## Plasma membrane proteome of dark-grown rice (Oryza sativa) seedlings (rows 1–487 of 1461)

Rice plants of the japonica cultivar Nipponbare were grown for one week in darkness at 28 °C, producing etiolated shoots that have not developed functional chloroplasts. A plasma membrane fraction was purified from this material, and its proteins were separated by SDS-PAGE, digested with trypsin and identified by label-free LC-MS/MS.

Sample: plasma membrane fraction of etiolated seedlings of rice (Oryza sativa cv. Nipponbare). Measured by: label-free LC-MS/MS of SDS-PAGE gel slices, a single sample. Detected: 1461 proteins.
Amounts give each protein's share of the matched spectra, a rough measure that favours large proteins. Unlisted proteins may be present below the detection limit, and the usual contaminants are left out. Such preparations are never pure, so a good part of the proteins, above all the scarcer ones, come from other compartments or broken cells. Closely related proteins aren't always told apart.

rank,gene or accession,protein,amount (%)
1,PIP2-1,Probable aquaporin PIP2-1,2.7
2,OSIGBa0158D24.1,Plasma membrane ATPase,1.9
3,A0A0E0H479,Aquaporin,1.5
4,Os05g0429400,Os05g0429400 protein,1.2
5,OsJ_34919,Clathrin heavy chain,1
6,A0A1L2JKI3,Aquaporin,0.82
7,LOC_Os11g47760,DnaK-type molecular chaperone hsp70-rice,0.81
8,OsJ_25616,Uncharacterized protein,0.8
9,A0A0E0FK81,Tubulin beta chain,0.77
10,A0A0E0HJY2,Protein kinase domain-containing protein,0.72
11,OsI_14491,Uncharacterized protein,0.64
12,OsI_26583,Tubulin alpha chain,0.63
13,A0A0E0GHL3,Elongation factor 1-alpha,0.61
14,Os05g0489600,ADP-ribosylation factor 2,0.54
15,P0648C09.9,Cytosolic factor-like protein,0.53
16,a3,Plasma membrane ATPase,0.51
17,A0A0E0HLW2,Cellulose synthase,0.51
18,A0A1L2JKJ5,Fructose-bisphosphate aldolase,0.48
19,OsI_22208,C2 domain-containing protein,0.47
20,OsI_21355,FKS1_dom1 domain-containing protein,0.47
21,OsI_02797,Protein kinase domain-containing protein,0.45
22,A0A0E0G7F6,Tr-type G domain-containing protein,0.42
23,OsI_14091,Uncharacterized protein,0.42
24,SUS1,Sucrose synthase 1,0.41
25,Os02g0588500,Os02g0588500 protein,0.4
26,A0A0E0G8U5,14_3_3 domain-containing protein,0.39
27,K0155C03.33,Fasciclin-like arabinogalactan-protein-like,0.39
28,GAPC2,"Glyceraldehyde-3-phosphate dehydrogenase 2, cytosolic",0.38
29,P0705A05.112-2,Os08g0564300 protein,0.37
30,OsI_35242,Uncharacterized protein,0.36
31,A0A0E0IGR1,FAS1 domain-containing protein,0.36
32,PIP2-2,Probable aquaporin PIP2-2,0.36
33,OJ1177_E11.8,Putative nitrate transporter,0.35
34,LOX1.1,Linoleate 9S-lipoxygenase 2,0.34
35,A0A0E0HA89,Cellulose synthase,0.34
36,Os05g0135800,Os05g0135800 protein,0.33
37,LOC_Os03g51600,Tubulin alpha chain,0.33
38,A0A0E0I1D7,non-specific serine/threonine protein kinase,0.33
39,OsI_11398,Uncharacterized protein,0.32
40,P0007F06.13,"1,3-beta-glucan synthase component-like",0.32
41,Os07g0180900,Os07g0180900 protein,0.32
42,P0644B06.3-1,Calmodulin-binding protein-like,0.31
43,OVP3,Os02g0802500 protein,0.31
44,RBOHB,Respiratory burst oxidase homolog protein B,0.31
45,OsJ_16515,DUF4005 domain-containing protein,0.3
46,Os09g0482400,Heat shock protein,0.3
47,A0A0E0JCM8,5-methyltetrahydropteroyltriglutamate--homocysteine S-methyltransferase,0.29
48,A0A0E0HIG2,FAS1 domain-containing protein,0.29
49,BGLU8,Beta-glucosidase 8,0.28
50,Os06g0701100,Os06g0701100 protein,0.27
51,A0A0E0IK55,FKS1_dom1 domain-containing protein,0.27
52,A0A0E0IJD3,WD_REPEATS_REGION domain-containing protein,0.27
53,OJ1540_H01.1,Heat shock protein 90,0.27
54,mdr8,MDR-like ABC transporter,0.27
55,OSJNBb0014I10.6,Putative adapter protein SPIKE1,0.26
56,Os02g0285300,Os02g0285300 protein,0.25
57,OJ1149_C12.24,Putative callose synthase 1 catalytic subunit,0.25
58,A0A0E0HZM7,Cellulose synthase,0.25
59,Os08g0430500,G-box binding factor,0.25
60,A0A0E0I7H4,Uncharacterized protein,0.24
61,mdr11,MDR-like ABC transporter,0.24
62,RPA,Phosphatase 2A regulatory A subunit,0.24
63,CRT1,Calreticulin,0.24
64,OsJ_02872,AMP-binding domain-containing protein,0.24
65,Os02g0109800,Kinesin light chain-like protein,0.24
66,BIP1,Heat shock 70 kDa protein BIP1,0.23
67,Os05g0553700,Os05g0553700 protein,0.23
68,a2,Plasma membrane ATPase,0.23
69,OsI_20926,Dynamin-related protein 5A,0.23
70,A6MZJ4,40S ribosomal protein S27a,0.23
71,ABCG36,ABC transporter G family member 36,0.23
72,A0A0E0HK07,Major facilitator superfamily (MFS) profile domain-containing protein,0.23
73,OsJ_23097,Uncharacterized protein,0.23
74,Os08g0230200,Os08g0230200 protein,0.22
75,OsI_22823,TIP22,0.22
76,OsI_31831,60S ribosomal protein l9,0.21
77,A0A0E0HJM2,Monocopper oxidase-like protein SKU5,0.21
78,A0A0E0H1N7,MDR-like ABC transporter,0.21
79,A0A0E0GKS3,Uncharacterized protein,0.21
80,OsI_03104,WD_REPEATS_REGION domain-containing protein,0.21
81,OsJ_12315,1-phosphatidylinositol 4-kinase,0.21
82,A1YQJ3,Enolase,0.21
83,OsI_22003,Sucrose synthase,0.21
84,LOC_Os12g10740,"Leucine Rich Repeat family protein, expressed",0.21
85,Os06g0662000,Os06g0662000 protein,0.21
86,A0A0E0GS24,Nitrate transporter,0.21
87,LOC_Os12g37650,Expressed protein,0.21
88,LOC_Os12g35610,Os12g0541300 protein,0.21
89,OsJ_31968,Putative myosin,0.21
90,LOC_Os03g38000,"40S ribosomal protein S3, putative, expressed",0.2
91,A0A0E0HVK3,Tubulin beta chain,0.2
92,OsI_37109,non-specific serine/threonine protein kinase,0.2
93,A0A0E0J1P0,Adenosylhomocysteinase,0.2
94,A0A0E0GMI5,Beta-adaptin-like protein,0.19
95,RIC2,Ras-related protein RIC2,0.19
96,NSF,Vesicle-fusing ATPase,0.19
97,LOC_Os03g16860,70 kDa heat shock protein,0.19
98,OsJ_09260,FAS1 domain-containing protein,0.19
99,LOC_Os11g08090,"Armadillo/beta-catenin-like repeat family protein, expressed",0.19
100,OsI_08905,Auxin efflux carrier component,0.19
101,Hin1,Harpin induced gene 1 homolog,0.19
102,OSJNBb0043H23.11,Os05g0222200 protein,0.18
103,Os08g0511700,Os08g0511700 protein,0.18
104,OSJNBa0002D18.11,von Willebrand factor type A domain containing protein,0.18
105,OsI_10041,MFS domain-containing protein,0.18
106,Os04g0402100,Calnexin,0.18
107,A0A0E0G653,C2 domain-containing protein,0.18
108,A0A0E0GII5,Protein kinase domain-containing protein,0.18
109,LOC_Os12g01700,"Leucine Rich Repeat family protein, expressed",0.18
110,Os04g0592400,OSJNBa0009P12.17 protein,0.18
111,A0A0E0IML6,RHOMBOID-like protein,0.17
112,A0A0E0H903,AMP-binding domain-containing protein,0.17
113,LOC_Os12g17900,RING-type E3 ubiquitin transferase,0.17
114,Os04g0533300,OSJNBb0039L24.13 protein,0.17
115,A0A4D6C9S8,CDC48E,0.17
116,PDIL1-1,Protein disulfide isomerase-like 1-1,0.17
117,OsJ_16920,Uncharacterized protein,0.16
118,A0A0E0HXU0,Uncharacterized protein,0.16
119,LOC_Os03g02040,Os03g0111200 protein,0.16
120,SYP132,Syntaxin-132,0.16
121,Os02g0738900,Os02g0738900 protein,0.16
122,Os02g0787800,diacylglycerol kinase,0.16
123,GHR1,GHR1 protein,0.16
124,OsI_13324,Uncharacterized protein,0.16
125,OJ1191_A10.104,Os08g0524400 protein,0.16
126,49D11.11,Os02g0708400 protein,0.16
127,A0A0E0HEJ9,Guanosine nucleotide diphosphate dissociation inhibitor,0.16
128,ABCG31,ABC transporter G family member 31,0.16
129,OSJNBa0069C14.2,Putative callose synthase 1 catalytic subunit,0.16
130,Os07g0694000,Phosphoinositide phospholipase C,0.16
131,OsI_35332,Dirigent protein,0.15
132,mdr12,MDR-like ABC transporter,0.15
133,Os06g0604200,Phospholipase D,0.15
134,Os01g0769700,Os01g0769700 protein,0.15
135,A0A0E0GV00,40S ribosomal protein S15,0.15
136,LOC_Os10g42110,Os10g0571300 protein,0.15
137,LOC_Os12g01200,"Leucine-rich repeat family protein, putative, expressed",0.15
138,Os02g0169300,Phosphoglycerate kinase,0.15
139,PAL,Phenylalanine ammonia-lyase,0.15
140,OsI_35258,60S ribosomal protein L3,0.15
141,OsI_26945,Protein kinase domain-containing protein,0.15
142,OsI_13267,Dynamin-related protein 1C,0.15
143,MAPKKK27,Mitogen activated protein kinase kinase kinase 27,0.15
144,Os07g0150100,Os07g0150100 protein,0.14
145,OSJNBb0033N16.4,"Atypical receptor-like kinase MARK, putative, expressed",0.14
146,OsI_16727,ABC transporter domain-containing protein,0.14
147,A0A0E0I6J4,PfkB domain-containing protein,0.14
148,OsI_24074,CRAL-TRIO domain-containing protein,0.14
149,OsJ_09142,AP-2 complex subunit alpha,0.14
150,SEC10,Exocyst complex component 5,0.14
151,A0A0E0H8W3,DUF4005 domain-containing protein,0.14
152,CPT1,Coleoptile phototropism protein 1,0.14
153,Q7FV25,Vacuolar proton pump subunit B,0.14
154,A0A0E0FMR1,Calcium permeable stress-gated cation channel 1,0.13
155,OsJ_11083,AAI domain-containing protein,0.13
156,OsI_35314,Protein TPLATE,0.13
157,OsI_24651,Phytocyanin domain-containing protein,0.13
158,OsI_10282,Protein kinase domain-containing protein,0.13
159,A0A0E0HX83,40S ribosomal protein S18,0.13
160,A0A0E0GV63,AAI domain-containing protein,0.13
161,GAPC3,"Glyceraldehyde-3-phosphate dehydrogenase 3, cytosolic",0.13
162,Os05g0535900,Os05g0535900 protein,0.13
163,LOC_Os03g42750,"Roothairless 1, putative, expressed",0.13
164,Os03g0200500,Os03g0200500 protein,0.13
165,P0503C12.17-1,Os01g0754200 protein,0.13
166,A0A0E0H7X8,Protein kinase domain-containing protein,0.13
167,PHT1-8,Probable inorganic phosphate transporter 1-8,0.13
168,A0A0E0FH59,Uncharacterized protein,0.13
169,OsI_29787,glycerophosphodiester phosphodiesterase,0.13
170,OsI_30989,Uncharacterized protein,0.13
171,A0A0E0FYD9,Heparan-alpha-glucosaminide N-acetyltransferase catalytic domain-containing protein,0.13
172,Os08g0139200,Os08g0139200 protein,0.13
173,LOC_Os03g15740,"Calcium-binding EF hand family protein, putative, expressed",0.13
174,OsI_29372,Lipocln_cytosolic_FA-bd_dom domain-containing protein,0.13
175,Q7X6J0,Ribonuclease,0.13
176,HIRL1,Hypersensitive-induced response protein-like protein 1,0.13
177,OsJ_10125,Filament-like plant protein 4,0.12
178,H0525E10.11,Exocyst complex component SEC5,0.12
179,TPI,"Triosephosphate isomerase, cytosolic",0.12
180,LOC_Os03g55070.1,UDP-glucose 6-dehydrogenase,0.12
181,A0A0E0FIE5,EF-hand domain-containing protein,0.12
182,A0A0E0FEX6,Ribosomal_S7 domain-containing protein,0.12
183,A0A0E0HE79,Fructose-bisphosphate aldolase,0.12
184,Os07g0582400,Os07g0582400 protein,0.12
185,LOC_Os11g38949,"40S ribosomal protein S9, putative, expressed",0.12
186,OsI_04778,Ribosomal_L18_c domain-containing protein,0.12
187,Os02g0105500,Calmodulin-binding protein-like,0.12
188,GAPC,"Glyceraldehyde-3-phosphate dehydrogenase, cytosolic",0.12
189,LOC_Os12g08170,Dihydrolipoamide acetyltransferase component of pyruvate dehydrogenase complex,0.12
190,OsJ_12355,Protein kinase domain-containing protein,0.12
191,H0402C08.9,Pyruvate kinase,0.12
192,A0A0E0H5X6,Uncharacterized protein,0.11
193,OsI_00645,Uncharacterized protein,0.11
194,UGP,UTP--glucose-1-phosphate uridylyltransferase,0.11
195,OsJ_27935,Calcium-transporting ATPase,0.11
196,Os04g0606500,OSJNBa0035M09.9 protein,0.11
197,OsI_001009,Salt stress root protein RS1,0.11
198,OsI_13426,Endoglucanase,0.11
199,OsI_08945,Uncharacterized protein,0.11
200,Os01g0338000,Os01g0338000 protein,0.11
201,OsI_36917,TCTP domain-containing protein,0.11
202,OJ1136_D11.130,Os07g0637400 protein,0.11
203,OsI_25718,Uncharacterized protein,0.11
204,OsJ_23848,FAD-binding PCMH-type domain-containing protein,0.11
205,Os05g0153300,Os05g0153300 protein,0.11
206,ILL3,IAA-amino acid hydrolase ILR1-like 3,0.11
207,OsI_20631,Ras-related protein Rab7,0.11
208,OsJ_13124,40S ribosomal protein S23,0.11
209,OsJ_15259,Protein kinase domain-containing protein,0.11
210,A0A0E0I6S3,Aa_trans domain-containing protein,0.11
211,WSS1,Receptor protein kinase WSS1,0.11
212,Q5R1J3,Cytochrome P450,0.11
213,Os02g0608500,Os02g0608500 protein,0.1
214,OsI_05840,26S proteasome non-ATPase regulatory subunit 2 homolog,0.1
215,P0019D06.17-1,Os01g0142800 protein,0.1
216,Os06g0538900,Os06g0538900 protein,0.1
217,FAAH,Fatty acid amide hydrolase,0.1
218,A0A0E0IYE1,Pyruvate kinase,0.1
219,OsI_34261,Monocopper oxidase-like protein SKU5,0.1
220,B0806H07.1,B0806H07.1 protein,0.1
221,H0801D08.7,NADPH-protochlorophyllide oxidoreductase,0.1
222,A0A0E0I8R0,Ribosomal protein L30 ferredoxin-like fold domain-containing protein,0.1
223,RAC5,Rac-like GTP-binding protein 5,0.1
224,A0A0E0GL44,pyruvate decarboxylase,0.099
225,A0A0E0G403,Aquaporin NIP1-1,0.099
226,A0A0E0GL83,40S ribosomal protein S7,0.099
227,A0A0E0H1D3,PCI domain-containing protein,0.099
228,A0A0E0HB99,EMC1_C domain-containing protein,0.099
229,Os02g0534800,40S ribosomal protein S14,0.099
230,Os07g0168600,Os07g0168600 protein,0.099
231,A0A0E0IMU3,Endoglucanase,0.099
232,OsI_24796,Protein kinase domain-containing protein,0.099
233,OsI_29480,Uncharacterized protein,0.099
234,OsI_29626,14_3_3 domain-containing protein,0.095
235,Os10g0436800,Os10g0436800 protein,0.095
236,PLDalpha1,Phospholipase D alpha1,0.095
237,OsI_01485,MDR-like ABC transporter,0.095
238,A0A0E0H7Z0,Exocyst subunit Exo70 family protein,0.095
239,P0655A07.5-1,Peptidyl-prolyl cis-trans isomerase,0.095
240,LOC_Os03g47930,Expressed protein,0.095
241,OsJ_13042,S5 DRBM domain-containing protein,0.095
242,OsI_27268,Xylose isomerase,0.095
243,A0A0E0FN63,GTP-binding protein,0.095
244,OsI_20842,WPP domain-containing protein,0.095
245,SalT,Salt stress-induced protein,0.092
246,Os04g0349500,40S ribosomal protein S8,0.092
247,ACLB-1,ATP-citrate synthase beta chain protein 1,0.092
248,OsJ_28414,Protein kinase domain-containing protein,0.092
249,adh1,Alcohol dehydrogenase 1,0.092
250,A0A0E0GSN6,Coatomer subunit alpha,0.092
251,Os04g0131900,OSJNBb0080H08.21 protein,0.092
252,OJ1136_F03.24,Os06g0714200 protein,0.092
253,Os08g0103500,MAP3K-like protein,0.092
254,OsI_05426,ABC transporter B family member 20,0.088
255,A0A218KL39,Actin-1,0.088
256,LOC_Os12g36640,"Fiber protein Fb19, putative, expressed",0.088
257,OsI_03315,WD_REPEATS_REGION domain-containing protein,0.088
258,A0A0E0IVN8,UDP-arabinopyranose mutase,0.088
259,Os09g0538800,Os09g0538800 protein,0.088
260,A0A0E0HT90,phospholipase D,0.088
261,Os04g0359100,OSJNBa0018J19.11 protein,0.088
262,OsI_08377,UDP-glucose:glycoprotein glucosyltransferase,0.088
263,LOC_Os12g38110,"Importin-beta N-terminal domain containing protein, expressed",0.088
264,BAK1,LRR receptor kinase BAK1,0.088
265,OsJ_28007,Uncharacterized protein,0.084
266,OsI_19799,COBRA-like protein,0.084
267,A0A0E0GX81,Pyruvate dehydrogenase E1 component subunit alpha,0.084
268,A0A0E0I6V6,60S acidic ribosomal protein P0,0.084
269,OsI_10952,ENTH domain-containing protein,0.084
270,OsI_19212,Protein kinase domain-containing protein,0.084
271,A0A0E0G2Y4,Protein kinase domain-containing protein,0.084
272,OSJNBb0081K01.9,"60S ribosomal protein L13a-2, putative, expressed",0.084
273,OsI_18515,60S ribosomal protein l18,0.084
274,A0A0E0G8Z2,Uncharacterized protein,0.084
275,OsI_30063,Protein kinase domain-containing protein,0.084
276,A0A0E0FL85,Dihydrolipoyl dehydrogenase,0.084
277,A0A0E0GWC2,Protein kinase domain-containing protein,0.084
278,Os05g0157200,Os05g0157200 protein,0.08
279,OSJNBb0033N16.5,Os03g0712700 protein,0.08
280,OsI_01816,Ribosomal_L23eN domain-containing protein,0.08
281,Os03g0139100,Os03g0139100 protein,0.08
282,A0A0E0FT83,60S ribosomal protein L18a,0.08
283,OsI_13658,Uncharacterized protein,0.08
284,LOC_Os06g02144.1,"6-phosphogluconate dehydrogenase, decarboxylating",0.08
285,P0406D01.114,Exocyst complex component Sec8-like,0.08
286,OsI_35649,Abhydrolase_3 domain-containing protein,0.08
287,Os04g0462500,G-box binding factor,0.08
288,A0A0E0HK23,60S ribosomal protein L13,0.08
289,OsRan1,GTP-binding nuclear protein,0.08
290,A0A3Q8M3I0,14-3-3 like protein,0.08
291,A0A0E0FU50,Glutamine synthetase,0.08
292,Os11g0455800,Serine hydroxymethyltransferase,0.08
293,LOC_Os03g63430,Os03g0851300 protein,0.08
294,OsI_05789,X8 domain-containing protein,0.08
295,Os02g0718900,ATP/ADP translocator,0.08
296,OsI_18149,Cytochrome b5 heme-binding domain-containing protein,0.08
297,A0A0E0J706,Late embryogenesis abundant protein LEA-2 subgroup domain-containing protein,0.08
298,BRI1,Brassinosteroid LRR receptor kinase BRI1,0.08
299,SWEET1A,Bidirectional sugar transporter SWEET1a,0.076
300,OsI_03137,V-type proton ATPase subunit E,0.076
301,HIR1,Hypersensitive-induced response protein 1,0.076
302,Os02g0220500,Os02g0220500 protein,0.076
303,PFP-BETA,Pyrophosphate--fructose 6-phosphate 1-phosphotransferase subunit beta,0.076
304,OsI_26337,Uncharacterized protein,0.076
305,OsI_39129,Pyruvate dehydrogenase E1 component subunit beta,0.076
306,Os08g0439100,Os08g0439100 protein,0.076
307,OsJ_02311,Protein ROOT HAIR DEFECTIVE 3 homolog,0.076
308,OsJ_17273,60s ribosomal protein,0.076
309,A0A0E0FLZ9,KOW domain-containing protein,0.076
310,Os09g0394900,Annexin,0.076
311,A0A0E0I134,Uncharacterized protein,0.076
312,OsI_22198,Annexin,0.076
313,LOC_Os10g23100,Os10g0377400 protein,0.076
314,A0A0E0J2Y2,14_3_3 domain-containing protein,0.076
315,Os01g0736900,Reticulon-like protein,0.076
316,OsI_36813,Proteasome subunit alpha type,0.076
317,Os06g0550000,Os06g0550000 protein,0.076
318,P0617C02.103,Peroxidase,0.076
319,OsI_33538,40S ribosomal protein S17,0.076
320,A0A0E0FUX9,"phosphoglycerate mutase (2,3-diphosphoglycerate-independent)",0.076
321,OsI_33459,FAD-binding PCMH-type domain-containing protein,0.076
322,A0A0E0FQE3,Isocitrate dehydrogenase,0.076
323,A0A0E0HPK8,Microtubule-associated protein MAP65-1a,0.076
324,OSIGBa0140J09.10,OSIGBa0140J09.10 protein,0.076
325,CPK1,Calcium-dependent protein kinase 1,0.076
326,MST3,Sugar transport protein MST3,0.073
327,LOC_Os03g08440,40S ribosomal protein SA,0.073
328,OsI_07870,60S ribosomal protein L6,0.073
329,A0A0E0HGH2,Flavodoxin-like domain-containing protein,0.073
330,Os03g0700700,Lipoxygenase,0.073
331,APX1,"L-ascorbate peroxidase 1, cytosolic",0.073
332,LOC_Os10g28610,Expressed protein,0.073
333,OsI_15195,CASP-like protein 2A1,0.073
334,A0A0E0I616,AAA domain-containing protein,0.073
335,A0A0E0ILZ3,Peptidylprolyl isomerase,0.073
336,OsRPT4,26S proteasome regulatory particle triple-A ATPase subunit4,0.073
337,Cyp2,Peptidyl-prolyl cis-trans isomerase,0.073
338,A0A0E0IYD4,DUF3700 domain-containing protein,0.073
339,OsJ_21210,Protein kinase domain-containing protein,0.073
340,OsI_09795,Protein kinase domain-containing protein,0.073
341,OSJNBa0033P04.24,Uncharacterized protein,0.073
342,Os08g0282400,Os08g0282400 protein,0.073
343,A0A0E0GVD7,non-specific serine/threonine protein kinase,0.073
344,OsI_32238,Phospholipase D,0.073
345,LOC_Os03g57140,Expressed protein,0.073
346,Os05g0155601,Importin subunit alpha-1b,0.073
347,A0A0E0GL91,Protein kinase domain-containing protein,0.073
348,A0A0E0G1Q7,HP domain-containing protein,0.073
349,P0684C01.5-1,Eukaryotic translation initiation factor 3 subunit A,0.073
350,Smt1-1,Cycloartenol-C-24-methyltransferase 1,0.073
351,OsJ_10249,SH3 domain-containing protein,0.073
352,OsJ_31897,Malate dehydrogenase,0.073
353,OsJ_31499,Phospholipid-transporting ATPase,0.073
354,OsI_01884,40S ribosomal protein S4,0.073
355,Os02g0521300,Os02g0521300 protein,0.073
356,P0450A04.137,Putative CRK1 protein(Cdc2-related kinase 1),0.073
357,OSJNBb0081B07.10,Os03g0823700 protein,0.069
358,Os01g0351300,Exocyst complex component,0.069
359,LOC_Os12g43600,"Glycine-rich RNA-binding protein GRP1A, putative, expressed",0.069
360,A0A0E0GGC4,Protein kinase domain-containing protein,0.069
361,A0A0E0I240,V-type proton ATPase subunit H,0.069
362,OSI9Ba083O10_092B13-18,Receptor-like serine/threonine-protein kinase,0.069
363,A0A0E0HDS0,Annexin,0.069
364,OsI_23352,ABC transporter domain-containing protein,0.069
365,LOC_Os12g29550,Expressed protein,0.069
366,Os06g0175500,Os06g0175500 protein,0.069
367,OJ991214_12.17,OJ991214_12.17 protein,0.069
368,Os03g0109600,Nascent polypeptide-associated complex subunit beta,0.069
369,FRK1,Fructokinase-1,0.069
370,LOC_Os11g07280,Coatomer subunit beta,0.069
371,OsI_20177,Usp domain-containing protein,0.069
372,OSJNBa0094O15.2,Eukaryotic translation initiation factor 3 subunit M,0.069
373,RPS10-2,Small ribosomal subunit protein eS10y,0.069
374,A0A0E0HLW6,Small ribosomal subunit protein uS8c,0.069
375,FLS2,LRR receptor-like serine/threonine-protein kinase FLS2,0.069
376,OsI_14137,non-specific serine/threonine protein kinase,0.069
377,OsJ_16095,26S proteasome non-ATPase regulatory subunit 1 homolog,0.065
378,RPN2,Dolichyl-diphosphooligosaccharide--protein glycosyltransferase subunit 2,0.065
379,OsJ_07042,LEA_2 domain-containing protein,0.065
380,A0A0E0G0D5,Eukaryotic translation initiation factor 3 subunit C,0.065
381,Os08g0141300,27k vesicle-associated membrane protein-associated protein-like,0.065
382,Os07g0500300,Chitinase III-like protein,0.065
383,A0A0E0HJ91,V-type proton ATPase subunit C,0.065
384,P0702E04.24-2,Lipid transfer protein-like,0.065
385,Os02g0717100,Os02g0717100 protein,0.065
386,OsI_22405,Uncharacterized protein,0.065
387,OsJ_30230,Protein DETOXIFICATION,0.065
388,OsI_01645,Protein kinase domain-containing protein,0.065
389,RPS7,Small ribosomal subunit protein eS7,0.065
390,OsI_09791,PLAC8 family protein,0.065
391,Os05g0274900,Ribosomal protein L15,0.065
392,A0A0E0H718,MPN domain-containing protein,0.065
393,OsI_11874,40S ribosomal protein S6,0.065
394,Os03g0281600,Os03g0281600 protein,0.065
395,OSJNBb0016M10.6,DUF7792 domain-containing protein,0.065
396,LOC_Os11g33120,"Respiratory burst oxidase protein D, putative, expressed",0.065
397,Os11g0169200,Putative auxin transporter-like protein 4,0.061
398,A0A0E0FTQ9,Copper transport protein,0.061
399,Os05g0461300,Os05g0461300 protein,0.061
400,A0A0E0ICN1,Ribosomal_L2_C domain-containing protein,0.061
401,OsJ_17229,MPN domain-containing protein,0.061
402,Os01g0317800,Os01g0317800 protein,0.061
403,OsI_19569,Peptidase_M24 domain-containing protein,0.061
404,OsI_06001,TIP120 domain-containing protein,0.061
405,Os07g0442900,CASP-like protein 1D1,0.061
406,SERK4,LRR receptor kinase SERK2,0.061
407,OsI_30027,GOLD domain-containing protein,0.061
408,A0A0E0G9X9,PfkB domain-containing protein,0.061
409,Os02g0763000,Os02g0763000 protein,0.061
410,OsI_09094,Proteasome subunit beta,0.061
411,RGB1,Guanine nucleotide-binding protein subunit beta,0.061
412,A0A0E0JCV4,GSDH domain-containing protein,0.061
413,A0A0E0IMC3,Proteasome subunit beta,0.061
414,A0A0E0GPB8,RAP domain-containing protein,0.061
415,A0A0E0H9U9,protein disulfide-isomerase,0.061
416,A0A0E0IQ53,Ribosomal_S10 domain-containing protein,0.061
417,OsI_17434,Gamma-soluble NSF attachment protein,0.061
418,A0A0E0HMR9,Phytocyanin domain-containing protein,0.061
419,Os04g0393900,Os04g0393900 protein,0.061
420,OsI_31602,protein disulfide-isomerase,0.061
421,PK2,Transmembrane protein kinase,0.061
422,Os01g0511300,Os01g0511300 protein,0.061
423,OSJNBb0076N15.12,3-ketoacyl-CoA synthase,0.061
424,ATPB,"ATP synthase subunit beta, mitochondrial",0.061
425,A0A0E0GW59,Receptor-like serine/threonine-protein kinase,0.061
426,LOC_Os03g44560,Expressed protein,0.061
427,OsJ_05390,Pyr_redox_2 domain-containing protein,0.061
428,A0A0E0H5M8,Calcium-transporting ATPase,0.061
429,ABCG48,ABC transporter G family member 48,0.061
430,OsI_17350,Uncharacterized protein,0.061
431,A0A0E0II19,Translocon Sec61/SecY plug domain-containing protein,0.061
432,OJ1004_E02.6,Putative receptor protein kinase,0.057
433,OsI_04513,Ribosomal protein,0.057
434,NDKR,Nucleoside diphosphate kinase 1,0.057
435,A0A0E0I6N3,Small ribosomal subunit protein uS15 N-terminal domain-containing protein,0.057
436,A0A0E0H8V8,Tetraspanin,0.057
437,A0A0E0GM45,Ribosomal protein L19,0.057
438,Os05g0549000,Os05g0549000 protein,0.057
439,Os02g0699600,Os02g0699600 protein,0.057
440,Os01g0784800,Os01g0784800 protein,0.057
441,A0A516UX48,Peptidase T1 family,0.057
442,OsI_17131,non-specific serine/threonine protein kinase,0.057
443,Os03g0773700,Os03g0773700 protein,0.057
444,A0A0E0I816,Aconitate hydratase,0.057
445,COMT,Flavone 3'-O-methyltransferase 1,0.057
446,LOC_Os03g56900,Reticulon-like protein,0.057
447,Os02g0799300,Os02g0799300 protein,0.057
448,OsI_18204,Cupin type-1 domain-containing protein,0.057
449,Os04g0483500,OSJNBa0081L15.5 protein,0.057
450,A0A0E0H8C3,Uncharacterized protein,0.057
451,OsI_26532,non-specific serine/threonine protein kinase,0.057
452,A0A0E0IGV1,Acetyl-CoA C-acetyltransferase,0.057
453,Os08g0546100,Os08g0546100 protein,0.057
454,A0A0E0I2I7,Remorin_C domain-containing protein,0.057
455,P0417G05.18,Putative receptor-like kinase,0.057
456,Os08g0431300,Dihydrolipoamide acetyltransferase component of pyruvate dehydrogenase complex,0.057
457,B1036C05.4,Uncharacterized protein,0.057
458,A0A0E0G5S1,AAA domain-containing protein,0.057
459,OsI_36106,Ribosomal_S7 domain-containing protein,0.057
460,A0A0E0H8J8,BAG domain-containing protein,0.057
461,A0A0E0I080,Fiber protein Fb34,0.053
462,OsI_01313,MPN domain-containing protein,0.053
463,C4HL,Trans-cinnamate 4-monooxygenase,0.053
464,A0A0E0GMK1,Glutathione peroxidase,0.053
465,Os01g0681200,Os01g0681200 protein,0.053
466,OsJ_16159,Protein kinase domain-containing protein,0.053
467,OsJ_00954,Reticulon-like protein,0.053
468,TUBB8,Tubulin beta-8 chain,0.053
469,OsI_02618,V-type proton ATPase subunit,0.053
470,Os07g0585100,Os07g0585100 protein,0.053
471,A0A0E0IFI4,PCI domain-containing protein,0.053
472,LOC_Os11g01510,Os11g0106400 protein,0.053
473,KIN14L,Kinesin-like protein KIN-14L,0.053
474,Os01g0547000,Os01g0547000 protein,0.053
475,LOC_Os03g48540,"HIPL1 protein, putative, expressed",0.053
476,OsJ_29652,Abhydrolase_3 domain-containing protein,0.053
477,A0A0E0GVD3,Remorin_C domain-containing protein,0.053
478,A0A0E0GSK3,S5A_REDUCTASE domain-containing protein,0.053
479,OsI_26985,non-specific serine/threonine protein kinase,0.053
480,A0A0E0GHQ6,Proteasome subunit alpha type,0.053
481,LOC_Os11g21990,Expressed protein,0.053
482,A0A0E0HKA1,LIMR family protein,0.053
483,Os06g0111400,Os06g0111400 protein,0.053
484,DGK1,diacylglycerol kinase,0.053
485,Os06g0711900,Os06g0711900 protein,0.053
486,A0A0E0H002,Membrane-anchored ubiquitin-fold protein,0.053
487,OsI_09736,RHOMBOID-like protein,0.05

The most abundant entries are classic plasma membrane proteins: PIP2 aquaporins, P-type proton ATPases, cellulose synthases, callose synthase (FKS1-domain) components, fasciclin-like arabinogalactan proteins and the NADPH oxidase RBOHB. Clathrin heavy chain ranks high, consistent with endocytic coats on this membrane. Cytosolic proteins such as tubulins, elongation factor 1-alpha, Hsp70 and glycolytic enzymes also appear near the top, so the fraction is enriched in plasma membrane rather than pure.